AP1M1 AP-1 complex subunit mu-1 in Homo sapiens (entries 1 to 231 of 927)

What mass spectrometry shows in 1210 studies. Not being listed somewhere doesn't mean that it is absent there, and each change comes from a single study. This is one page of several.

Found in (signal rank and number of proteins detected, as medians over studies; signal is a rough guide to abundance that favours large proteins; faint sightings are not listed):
* brain organoids (Homo sapiens with Oropouche virus); #94 of 5200 (1 study)
* giant cell tumor of bone cells; #480 of 7000 (1 study)
* osteoblasts; #490 of 7100 (1 study)
* oocytes; #260 of 1900 (1 study)
* TIG-3 cells; #580 of 6700 (1 study)
* gingival crevicular fluid (Homo sapiens with microbial community); #370 of 2500 (1 study)
* osteosarcoma cells; #650 of 7100 (1 study)
* iPSC-derived endothelial cells; #640 of 6700 (1 study)
* patient-derived glioblastoma cells; #510 of 4100 (1 study)
* iPSC-derived neuronal cells; #700 of 7600 (1 study)
* blood platelets; #410 of 2600 (4 studies, 360 to 680)
* medulloblastoma tumor; #800 of 8300 (1 study)
* platelets; #500 of 3100 (7 studies, 340 to 670)
* iPSC-derived dopaminergic neurons; #860 of 8800 (1 study)
* pelvis; #700 of 5400 (1 study)
* Huh7 cells (Homo sapiens with SARS coronavirus); #760 of 6500 (1 study)
* 2-cell embryo; #740 of 6100 (1 study)
* iPSC-derived cardioids; #650 of 4600 (1 study)
* hTERT RPE-1 cells; #810 of 7100 (3 studies, 500 to 1100)
* cortical organoids; #680 of 4900 (4 studies, 500 to 1200)
* SK-MEL-147 cells; #880 of 8000 (1 study)
* MNT-1 cells; #750 of 5800 (2 studies, 490 to 1000)
* SEM cells; #900 of 8100 (1 study)
* differentiated neural progenitor cells; #780 of 5900 (1 study)
* iPSC-derived astrocytes (Homo sapiens with JC polyomavirus); #880 of 7600 (1 study)
* PSN1 cells; #960 of 8900 (1 study)
* premotor cortex; #620 of 3700 (1 study)
* mature monocyte-derived dendritic cells; #630 of 3800 (1 study)
* mammary epithelial and breast cancer cell lines; #680 of 4300 (1 study)
* low-grade serous ovarian cancer cells; #610 of 3400 (1 study)
* BLM cells; #920 of 7700 (1 study)
* HLE-B3 cells; #720 of 4600 (1 study)
* NCI-H660 cells; #1000 of 9500 (1 study)
* monocyte-derived mature dendritic cells; #660 of 3900 (1 study)
* iPSC-derived retinal pigment epithelium; #930 of 7600 (1 study)
* iPSC-derived cortical neurons; #790 of 5500 (2 studies, 450 to 1100)
* NCI-H2030 cells; #860 of 6500 (2 studies, 700 to 1000)
* monocyte-derived mature dendritic cells (Homo sapiens with Human alphaherpesvirus 1); #680 of 3900 (1 study)
* blood neutrophils; #680 of 3800 (9 studies, middle half 650 to 900)
* mature monocyte-derived dendritic cells (Homo sapiens with human herpesvirus 1); #670 of 3800 (1 study)
* bone marrow mesenchymal stem cells; #820 of 5500 (2 studies, 520 to 1100)
* pleura; #820 of 5500 (1 study)
* LPS141 cells; #1000 of 8200 (1 study)
* HMy2.C1R cells; #980 of 7700 (1 study)
* cortical plate; #570 of 2600 (1 study)
* kidney tubular epithelial cells; #1100 of 9200 (1 study)
* OV81.2 cells; #960 of 7200 (1 study)
* SK-MEL-2 cells; #1000 of 8000 (1 study)
* telencephalic organoids; #880 of 5900 (1 study)
* organotypic epidermis; #940 of 6700 (1 study)
* GAMG cells; #960 of 7000 (2 studies, 930 to 990)
* cultured cancer cells; #1100 of 8300 (1 study)
* trophectoderm-like cells; #1100 of 8600 (1 study)
* HFF-1 cells (Homo sapiens with Human betaherpesvirus 5); #820 of 5100 (1 study)
* neutrophils; #640 of 3100 (4 studies, 380 to 910)
* HEK293T cells (Homo sapiens with Severe acute respiratory syndrome coronavirus 2); #840 of 5200 (1 study)
* monocyte-derived mature dendritic cells (Homo sapiens with Human alphaherpesvirus 2); #730 of 3900 (1 study)
* cancer-associated fibroblasts; #960 of 6700 (2 studies, 950 to 970)
* Huh7 cells (Homo sapiens with MERS coronavirus); #970 of 6900 (1 study)
* H1299 cells; #1000 of 7300 (3 studies, 900 to 1300)
* iPSC-derived macrophages; #790 of 4500 (4 studies, 640 to 1100)
* bone marrow-derived mesenchymal stromal cells; #300 of 650 (1 study)
* temporal cortex; #820 of 4800 (2 studies, 690 to 960)
* Huh7 cells; #1000 of 7200 (11 studies, middle half 860 to 1500)
* SNU-387 cells; #960 of 6300 (2 studies, 730 to 1200)
* iPSC-derived neural cells; #1100 of 8300 (1 study)
* mobilized peripheral blood CD34+ cells; #1100 of 8300 (1 study)
* melanoma; #1000 of 7300 (3 studies, 750 to 2800)
* germinal vesicle oocytes; #940 of 6000 (1 study)
* CD8+ CAR-T cells; #980 of 6400 (1 study)
* MAST109 cells; #1100 of 8700 (1 study)
* iPSC-derived midbrain dopaminergic neurons; #1000 of 6800 (2 studies, 980 to 1000)
* 1BR3-hTERT cells; #1100 of 7400 (1 study)
* monocytes (Homo sapiens with Zika virus); #660 of 2800 (1 study)
* pheochromocytoma cells; #750 of 3600 (1 study)
* endothelial cells; #820 of 4300 (1 study)
* K029A cells; #1000 of 6600 (1 study)
* iPSC-derived myoblasts; #950 of 5700 (1 study)
* bone marrow stromal stem cells; #760 of 3700 (1 study)
* A549-hACE2 cells (Homo sapiens with Severe acute respiratory syndrome coronavirus 2); #1000 of 6700 (1 study)
* leukemic stem/progenitor cells; #1100 of 7800 (1 study)
* microglia; #1100 of 7200 (1 study)
* mature monocyte-derived dendritic cells (Homo sapiens with human herpesvirus 2); #780 of 3800 (1 study)
* ovarian clear cell carcinoma cells; #1000 of 6100 (1 study)
* SW1463 cells; #1200 of 8600 (1 study)
* PNT1A cells; #930 of 5300 (1 study)
* THP-1 macrophages (Homo sapiens with Vaccinia virus); #1100 of 7200 (1 study)
* Mast97 cells; #1200 of 8700 (1 study)
* ARPE-19 cells; #1000 of 6600 (2 studies, 1000 to 1100)
* U251 cells; #950 of 5400 (3 studies, 890 to 1200)
* A549 cells (Homo sapiens with Simian adenovirus Y25 with Severe acute respiratory syndrome coronavirus 2); #1000 of 6400 (1 study)
* 451Lu cells; #820 of 4000 (1 study)
* A549-hACE2 cells; #1100 of 6700 (1 study)
* skull; #850 of 4200 (2 studies, 690 to 1000)
* SaOS-2 cells; #1100 of 7000 (1 study)
* NB1 cells; #1200 of 8300 (2 studies, 980 to 1400)
* prostate cancer organoids; #1100 of 7100 (1 study)
* SNU-423 cells; #1100 of 6600 (1 study)
* medulloblastoma; #1200 of 7700 (2 studies, 770 to 1600)
* SKOV3-IP1 cells; #1100 of 6300 (1 study)
* placenta barrier model; #1100 of 7000 (1 study)
* Flp-In 293 cells; #1200 of 7700 (1 study)
* C-28/I2 cells; #830 of 3800 (1 study)
* bladder cancer cell lines; #940 of 4900 (1 study)
* peripheral blood mononuclear cells; #1000 of 5900 (5 studies, 480 to 1300)
* brain microvascular endothelial cells; #940 of 4900 (5 studies, 820 to 990)
* neural progenitor cells; #1200 of 7300 (3 studies, 940 to 1400)
* HEL cells; #1000 of 5500 (1 study)
* dental pulp stem cells; #900 of 4400 (1 study)
* mesangial cells; #1100 of 6800 (1 study)
* low-density neutrophils; #780 of 3200 (1 study)
* kidney; #860 of 3900 (5 studies, 520 to 1600)
* WM239A cells; #1200 of 7200 (1 study)
* WI-38 cells; #690 of 2500 (1 study)
* GSC456 glioblastoma stem cells; #1100 of 7000 (1 study)
* SiHa cells (Homo sapiens with Human papillomavirus type 16); #860 of 3900 (1 study)
* CD4+ T cells; #1200 of 7700 (3 studies, 1200 to 2200)
* T-REx-293 cells; #1200 of 7100 (2 studies, 810 to 1500)
* chronic lymphocytic leukemia cells; #850 of 3800 (3 studies, 670 to 900)
* testis; #1000 of 5700 (1 study)
* AGS cells; #1000 of 5300 (3 studies, 1000 to 2500)
* SK-N-SH cells (Homo sapiens with Severe acute respiratory syndrome coronavirus 2); #950 of 4600 (1 study)
* HUVEC-CS cells; #1100 of 5900 (1 study)
* Ewing sarcoma cells; #1200 of 7300 (1 study)
* vertebra bone marrow; #1000 of 5400 (1 study)
* pelvis bone marrow; #1000 of 5500 (1 study)
* brain endothelial cells; #1300 of 8500 (1 study)
* UM-UC-3 cells; #900 of 4100 (2 studies, 890 to 920)
* fibroblasts (Homo sapiens with human cytomegalovirus); #1100 of 6600 (1 study)
* brain; #1000 of 5100 (3 studies, 960 to 1300)
* hCMEC/D3 cells; #1000 of 5500 (2 studies, 850 to 1200)
* C3A cells; #830 of 3400 (1 study)
* CD34+ hematopoietic stem/progenitor cells; #1200 of 7000 (1 study)
* BJ-5ta cells; #1100 of 6400 (1 study)
* lymphoma cell lines; #1400 of 9100 (1 study)
* AC16 cells; #1100 of 6500 (2 studies, 1100 to 1200)
* OKF6/TERT1 cells; #920 of 4100 (1 study)
* LM2 cells; #1200 of 7400 (1 study)
* CD4+ CAR-T cells; #1000 of 5100 (1 study)
* astrocytes; #900 of 4000 (3 studies, 890 to 1000)
* LS1034 cells; #1300 of 7900 (1 study)
* entorhinal cortex; #1000 of 4800 (1 study)
* cerebral cortex; #1100 of 5500 (5 studies, 870 to 1200)
* limbal epithelial stem cells; #920 of 4100 (1 study)
* TT cells; #1300 of 8100 (1 study)
* cardiac endothelial cells; #1300 of 8400 (1 study)
* HCCLM3 cells; #1100 of 5800 (1 study)
* blood outgrowth endothelial cells; #1300 of 8300 (1 study)
* HEK293 Flp-In cells; #1300 of 8400 (1 study)
* B cells; #960 of 4400 (2 studies, 920 to 1000)
* iPSC-derived neurons; #1200 of 6800 (6 studies, 770 to 3100)
* liver sinusoidal endothelial cells; #1200 of 6800 (1 study)
* iPSC-derived microglia; #1000 of 4800 (4 studies, 560 to 1400)
* THP-1 macrophages; #1100 of 5200 (8 studies, middle half 1000 to 1200)
* MRC-5 cells (Homo sapiens with Simian adenovirus Y25 with Severe acute respiratory syndrome coronavirus 2); #1100 of 5900 (1 study)
* perirhinal cortex; #1000 of 4900 (1 study)
* AMO-1 cells; #1100 of 5300 (1 study)
* liver endothelial cells; #1400 of 8400 (1 study)
* A375 cells; #1100 of 5600 (14 studies, middle half 910 to 1200)
* A673 cells; #1100 of 5900 (2 studies, 940 to 1300)
* prefrontal cortex; #1000 of 5000 (2 studies, 960 to 1100)
* lung endothelial cells; #1400 of 8500 (1 study)
* neuroepithelial stem cells; #840 of 3200 (1 study)
* NCI-H1975 cells; #1100 of 5500 (2 studies, 800 to 1400)
* induced neurons; #1100 of 5900 (5 studies, 1000 to 2600)
* lentoid bodies; #1400 of 8700 (1 study)
* kidney endothelial cells; #1400 of 8500 (1 study)
* 293T cells (Homo sapiens with Severe acute respiratory syndrome coronavirus 2); #1300 of 7600 (1 study)
* Purkinje cells; #870 of 3400 (1 study)
* lung microvascular endothelial cells; #1000 of 4600 (1 study)
* astrocytes (Homo sapiens with Human immunodeficiency virus 1 with Severe acute respiratory syndrome coronavirus 2); #1100 of 5600 (1 study)
* Merkel cell carcinoma xenograft tumor (Homo sapiens with Mus musculus); #1600 of 11000 (1 study)
* hepatic stellate cells; #1200 of 6400 (1 study)
* mesenchymal stem cells; #1000 of 4800 (4 studies, 1000 to 1400)
* PC-3 cells; #1200 of 6400 (9 studies, middle half 970 to 1300)
* HUVEC; #1200 of 6500 (5 studies, 700 to 1800)
* synovial membrane; #1300 of 7000 (1 study)
* IMR-90 cells; #1300 of 7500 (1 study)
* HPNE cells; #1100 of 4900 (1 study)
* skin-derived mast cells; #970 of 4100 (1 study)
* MDA-MB-231-LM2 cells; #1100 of 5600 (1 study)
* MV4-11 cells; #1200 of 6300 (6 studies, 730 to 1400)
* endothelial colony forming cells; #1400 of 8300 (1 study)
* BT-549 cells; #1200 of 5900 (4 studies, 940 to 1400)
* MIA PaCa-2 cells; #1100 of 5200 (11 studies, middle half 880 to 1400)
* PL-21 cells; #1200 of 5700 (1 study)
* MRC-5 cells; #1100 of 4700 (2 studies, 1000 to 1100)
* KCNR cells; #1400 of 8700 (1 study)
* intermediate monocytes; #990 of 4100 (1 study)
* Hep3B2.1-7 cells; #1300 of 6600 (1 study)
* astrocytes (Homo sapiens with Severe acute respiratory syndrome coronavirus 2); #1200 of 5600 (1 study)
* OCI-Ly1 cells; #1400 of 7900 (1 study)
* NCH82 cells; #790 of 2600 (1 study)
* HepG2 cells; #1200 of 5800 (21 studies, middle half 910 to 1500)
* cholangiocytes; #1400 of 7500 (1 study)
* internal thoracic artery endothelial cells; #860 of 3000 (1 study)
* glioma stem cells; #1100 of 5300 (2 studies, 960 to 1300)
* vertebra; #1200 of 5700 (1 study)
* SUM159PT cells; #1200 of 5600 (5 studies, 790 to 1500)
* SK-MEL-239 cells; #1100 of 4700 (1 study)
* SU-DIPGXIII cells; #800 of 2600 (1 study)
* neuroblastoma cells; #810 of 2700 (2 studies, 670 to 960)
* stratum corneum; #930 of 3500 (1 study)
* U1 cells (Homo sapiens with Human immunodeficiency virus 1); #1300 of 6400 (1 study)
* trophectoderm stem cells; #860 of 3000 (1 study)
* HL-60 cells; #1100 of 4600 (6 studies, 920 to 1800)
* HFFF-TERT fibroblasts (Homo sapiens with Human betaherpesvirus 5); #1300 of 7000 (2 studies, 690 to 2000)
* MEL202 R625G-DEG cells; #1400 of 7900 (1 study)
* dermal microvascular endothelial cells; #1300 of 6700 (2 studies, 1000 to 1600)
* LX-2 cells; #1400 of 7300 (2 studies, 1300 to 1400)
* KGN cells; #1000 of 4100 (3 studies, 950 to 1500)
* AML cells; #1200 of 6000 (3 studies, 780 to 1300)
* HepAD38 cells; #1100 of 4400 (1 study)
* DU145 cells; #1300 of 6200 (2 studies, 1200 to 1300)
* Caco-2 cells; #1100 of 4900 (6 studies, 1000 to 3200)
* HT-1080 cells; #1100 of 5000 (5 studies, 520 to 1300)
* MelJuSo cells; #1100 of 5000 (2 studies, 960 to 1300)
* CA1 region of hippocampus; #1200 of 5300 (1 study)
* 1321N1 cells; #1700 of 11000 (1 study)
* fibroblasts; #1200 of 5700 (6 studies, 1000 to 2100)
* aortic endothelial cells; #1300 of 6100 (2 studies, 1200 to 1300)
* THP-1 cells; #1100 of 4400 (18 studies, middle half 940 to 1400)
* Huh1 cells; #1200 of 5900 (2 studies)
* bronchoalveolar lavage fluid; #1100 of 4600 (1 study)
* Flp-In T-REx 293 cells; #1500 of 8300 (1 study)
* memory T cells; #1200 of 5500 (1 study)
* SW1990 cells; #1400 of 7000 (1 study)
* pericytes; #1300 of 6500 (1 study)
* cultured adipocytes; #1300 of 6000 (1 study)
* SKM-1 cells; #1300 of 6000 (1 study)
* OCI-AML5 cells; #1300 of 5900 (1 study)